## TGGT1_238010 (Ribosomal protein RPL23A), Toxoplasma gondii

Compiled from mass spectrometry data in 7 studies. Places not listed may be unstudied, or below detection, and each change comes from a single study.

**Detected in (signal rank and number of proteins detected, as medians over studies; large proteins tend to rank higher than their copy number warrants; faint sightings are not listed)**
  tachyzoites; rank 220 of 4400 (3 studies, 180 to 830)
  cultured cells; rank 170 of 2600 (1 study)

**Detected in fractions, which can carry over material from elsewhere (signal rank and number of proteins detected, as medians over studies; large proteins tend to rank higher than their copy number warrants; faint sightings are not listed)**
  tachyzoites, cytoskeleton; rank 48 of 980 (1 study)
  tachyzoites, secreted proteins; rank 70 of 610 (1 study)
  tachyzoites, vesicle-depleted supernatant; rank 110 of 510 (1 study)

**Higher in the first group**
  Toxoplasma gondii infection vs uninfected [cultured human cells]: quantified only in infected (n=6)